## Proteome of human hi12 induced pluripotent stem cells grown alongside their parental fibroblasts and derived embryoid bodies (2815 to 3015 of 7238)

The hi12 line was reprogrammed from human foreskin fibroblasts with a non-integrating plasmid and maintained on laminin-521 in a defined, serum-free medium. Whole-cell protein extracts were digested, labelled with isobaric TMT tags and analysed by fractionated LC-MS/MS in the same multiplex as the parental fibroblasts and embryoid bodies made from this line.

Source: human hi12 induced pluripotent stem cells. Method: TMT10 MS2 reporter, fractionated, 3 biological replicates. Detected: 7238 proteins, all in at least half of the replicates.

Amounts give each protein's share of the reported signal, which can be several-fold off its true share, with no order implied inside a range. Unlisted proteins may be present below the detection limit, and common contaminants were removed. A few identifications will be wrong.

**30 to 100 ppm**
Alpha-1B-glycoprotein (A1BG); ATP-binding cassette sub-family B member 6 (ABCB6); Acyl-coenzyme A thioesterase 9, mitochondrial (ACOT9); Adhesion G protein-coupled receptor L2 (ADGRL2); Ankyrin repeat domain-containing protein 11 (ANKRD11); Acidic leucine-rich nuclear phosphoprotein 32 family member E (ANP32E); Apolipoprotein L2 (APOL2); Adenine phosphoribosyltransferase (APRT); Brefeldin A-inhibited guanine nucleotide-exchange protein 3 (ARFGEF3); Rho GTPase-activating protein 18 (ARHGAP18); Rho guanine nucleotide exchange factor 18 (ARHGEF18); Armadillo repeat-containing protein 8 (ARMC8); Abnormal spindle-like microcephaly-associated protein (ASPM); Outer mitochondrial transmembrane helix translocase (ATAD1); Cyclic AMP-dependent transcription factor ATF-1 (ATF1); Cyclic AMP-dependent transcription factor ATF-7 (ATF7); Autophagy-related protein 16-1 (ATG16L1); B-cell receptor-associated protein 29 (BCAP29); Myc box-dependent-interacting protein 1 (BIN1); Bridge-like lipid transfer protein family member 3A (BLTP3A); Protein BUD31 homolog (BUD31); UPF0690 protein C1orf52 (C1orf52); CaM kinase-like vesicle-associated protein (CAMKV); Calmodulin-regulated spectrin-associated protein 2 (CAMSAP2); Macrophage-capping protein (CAPG); Calpain small subunit 1 (CAPNS1); Protein CASC3 (CASC3); Chromobox protein homolog 1 (CBX1).
Coiled-coil domain-containing protein 25 (CCDC25); Mitochondrial potassium channel (CCDC51); CCN family member 2 (CCN2); Cyclin-A2 (CCNA2); Cell division cycle protein 23 homolog (CDC23); CDK5 regulatory subunit-associated protein 2 (CDK5RAP2); Chromodomain Y-like protein (CDYL); Centrosomal protein of 135 kDa (CEP135); Centrosomal protein of 55 kDa (CEP55); Craniofacial development protein 1 (CFDP1); Charged multivesicular body protein 2a (CHMP2A); Calcineurin B homologous protein 1 (CHP1); Putative lipid scramblase CLPTM1 (CLPTM1); Coatomer subunit epsilon (COPE); COP9 signalosome complex subunit 7a (COPS7A); Cysteine and glycine-rich protein 1 (CSRP1); CXXC-type zinc finger protein 1 (CXXC1); Dystroglycan 1 (DAG1); Lipoamide acyltransferase component of branched-chain alpha-keto acid dehydrogenase complex, mitochondrial (DBT); DDB1- and CUL4-associated factor 1 (DCAF1); DCN1-like protein 5 (DCUN1D5); DNA damage-binding protein 2 (DDB2); Divergent protein kinase domain 2A (DIPK2A); Aspartyl aminopeptidase (DNPEP); Dipeptidyl peptidase 9 (DPP9); Denticleless protein homolog (DTL); Cytoplasmic dynein 2 heavy chain 1 (DYNC2H1); Endothelin-converting enzyme 1 (ECE1).
Elongation factor-like GTPase 1 (EFL1); Elongator complex protein 3 (ELP3); Echinoderm microtubule-associated protein-like 1 (EML1); Gamma-enolase (ENO2); Endoplasmic reticulum-Golgi intermediate compartment protein 3 (ERGIC3); Exostosin-like 3 (EXTL3); Acyl-CoA (8-3)-desaturase (FADS1); Constitutive coactivator of PPAR-gamma-like protein 1 (FAM120A); Protein FAM76A (FAM76A); Mitochondrial fission 1 protein (FIS1); Ferritin heavy chain (FTH1); Galactokinase (GALK1); Galactose mutarotase (GALM); Mannose-1-phosphate guanylyltransferase regulatory subunit alpha (GMPPA); Guanine nucleotide-binding protein G(I)/G(S)/G(T) subunit beta-1 (GNB1); Golgin subfamily A member 1 (GOLGA1); Golgi reassembly-stacking protein 2 (GORASP2); G-protein coupled receptor-associated sorting protein 2 (GPRASP2); Glutathione peroxidase 1 (GPX1); Progranulin (GRN); GrpE protein homolog 2, mitochondrial (GRPEL2); HAUS augmin-like complex subunit 3 (HAUS3); Probable E3 ubiquitin-protein ligase HERC4 (HERC4); Heme oxygenase 1 (HMOX1); Heat shock 70 kDa protein 6 (HSPA6/HSPA7); Immunoglobulin-binding protein 1 (IGBP1); Insulin-like growth factor-binding protein 2 (IGFBP2); Inositol monophosphatase 1 (IMPA1).
Inositol monophosphatase 2 (IMPA2); Type II inositol 1,4,5-trisphosphate 5-phosphatase (INPP5B); Phosphatidylinositol 3,4,5-trisphosphate 5-phosphatase 2 (INPPL1); Integrator complex subunit 4 (INTS4); Importin-11 (IPO11); Iron-sulfur cluster assembly enzyme ISCU (ISCU); Histone acetyltransferase KAT7 (KAT7); BTB/POZ domain-containing adapter for CUL3-mediated RhoA degradation protein 3 (KCTD10); Lysine-specific demethylase 2A (KDM2A); Lysine-specific demethylase 5B (KDM5B); Kinesin-like protein KIF20A (KIF20A); Histone-lysine N-methyltransferase 2B (KMT2B); Outer kinetochore KNL1 complex subunit KNL1 (KNL1); Lysosome-associated membrane glycoprotein 2 (LAMP2); Low-density lipoprotein receptor (LDLR); RNA polymerase-associated protein LEO1 (LEO1); LIM domain-containing protein 1 (LIMD1); Protein lin-7 homolog C (LIN7C); Leucine-rich repeat flightless-interacting protein 2 (LRRFIP2); E3 ubiquitin-protein ligase LRSAM1 (LRSAM1); U6 snRNA-associated Sm-like protein LSm2 (LSM2); Dual specificity mitogen-activated protein kinase kinase 6 (MAP2K6); Myc-associated zinc finger protein (MAZ); Nucleotidyltransferase MB21D2 (MB21D2); Melanoma inhibitory activity protein 2 (MIA2); Calcium uptake protein 1, mitochondrial (MICU1); Matrix metalloproteinase-14 (MMP14); Large ribosomal subunit protein mL49 (MRPL49).
Large ribosomal subunit protein mL66 (MRPS18A); Small ribosomal subunit protein uS2m (MRPS2); Nuclear cap-binding protein subunit 3 (NCBP3); Serine/threonine-protein kinase Nek9 (NEK9); Neurofibromin (NF1); Transcriptional repressor NF-X1 (NFX1); Neuroguidin (NGDN); Peptide-N(4)-(N-acetyl-beta-glucosaminyl)asparagine amidase (NGLY1); Neuroligin-4, X-linked (NLGN4X/NLGN4Y); Nucleolar protein 8 (NOL8); Ribosome biogenesis protein NSA2 homolog (NSA2); Protein numb homolog (NUMB); Nucleoporin p58/p45 (NUP58); Nuclear pore glycoprotein p62 (NUP62); Nuclear valosin-containing protein-like (NVL); Proteasomal ATPase-associated factor 1 (PAAF1); Protein PALS1 (PALS1); Poly(ADP-ribose) glycohydrolase (PARG); Profilin (PFN2); Membrane-associated progesterone receptor component 2 (PGRMC2); Polyhomeotic-like protein 1 (PHC1); Phosphorylase b kinase regulatory subunit beta (PHKB); 14 kDa phosphohistidine phosphatase (PHPT1); Phytanoyl-CoA dioxygenase, peroxisomal (PHYH); Protein PIMREG (PIMREG); Plakophilin-4 (PKP4); Phospholipase B-like 1 (PLBD1); Mismatch repair endonuclease PMS2 (PMS2).
Nuclear envelope pore membrane protein POM 121 (POM121); Palmitoyl-protein thioesterase 1 (PPT1); Ribose-phosphate pyrophosphokinase 2 (PRPS2); Proteasome subunit alpha type-5 (PSMA5); Focal adhesion kinase 1 (PTK2); Pumilio homolog 2 (PUM2); Glutamyl-tRNA(Gln) amidotransferase subunit A, mitochondrial (QRSL1); Ras-related protein Rab-39A (RAB39A); Rab GTPase-binding effector protein 2 (RABEP2); Ribonucleoprotein PTB-binding 1 (RAVER1); Retinol-binding protein 1 (RBP1); REST corepressor 2 (RCOR2); Retinol dehydrogenase 14 (RDH14); Transforming protein RhoA (RHOA); E3 ubiquitin-protein ligase RNF181 (RNF181); mRNA-capping enzyme (RNGTT); Ribosome production factor 1 (RPF1); Regulation of nuclear pre-mRNA domain-containing protein 1A (RPRD1A); Regulation of nuclear pre-mRNA domain-containing protein 1B (RPRD1B); Ribosomal protein S6 kinase alpha-1 (RPS6KA1); 14-3-3 protein sigma (SFN); Sphingosine-1-phosphate lyase 1 (SGPL1); Paired amphipathic helix protein Sin3b (SIN3B); Mitochondrial glutamate carrier 1 (SLC25A22); SRA stem-loop-interacting RNA-binding protein, mitochondrial (SLIRP); Mothers against decapentaplegic homolog 2 (SMAD2); Structural maintenance of chromosomes protein 5 (SMC5); Gamma-synuclein (SNCG).
Sorbitol dehydrogenase (SORD); SPARC (SPARC); Syntaxin-18 (STX18); Syntaxin-4 (STX4); Synaptic vesicle glycoprotein 2A (SV2A); TGF-beta-activated kinase 1 and MAP3K7-binding protein 2 (TAB2); Transcription initiation factor TFIID subunit 1 (TAF1/TAF1L); RISC-loading complex subunit TARBP2 (TARBP2); TBC1 domain family member 13 (TBC1D13); Transcription elongation factor A protein-like 4 (TCEAL4); Very-long-chain enoyl-CoA reductase (TECR); Teneurin-3 (TENM3); Telomeric repeat-binding factor 1 (TERF1); Mitochondrial import inner membrane translocase subunit Tim21 (TIMM21); Serine/threonine-protein kinase tousled-like 1 (TLK1); Transmembrane 9 superfamily member 1 (TM9SF1); Transmembrane emp24 domain-containing protein 2 (TMED2); Tomoregulin-1 (TMEFF1); TOX high mobility group box family member 4 (TOX4); EKC/KEOPS complex subunit TP53RK (TP53RK); Trafficking protein particle complex subunit 3 (TRAPPC3); Tubulin alpha-4A chain (TUBA4A); E3 ubiquitin-protein ligase UBR2 (UBR2); Ubiquitin carboxyl-terminal hydrolase 25 (USP25); Ubiquitin carboxyl-terminal hydrolase 28 (USP28); Guanine nucleotide exchange factor VAV2 (VAV2); Vacuolar protein sorting-associated protein 29 (VPS29); Serine/threonine-protein kinase VRK2 (VRK2).
Vesicle transport through interaction with t-SNAREs homolog 1B (VTI1B); WD repeat and FYVE domain-containing protein 1 (WDFY1); WD repeat-containing protein 62 (WDR62); Zinc finger protein 195 (ZNF195); Zinc finger protein 33B (ZNF33B/ZNF33A).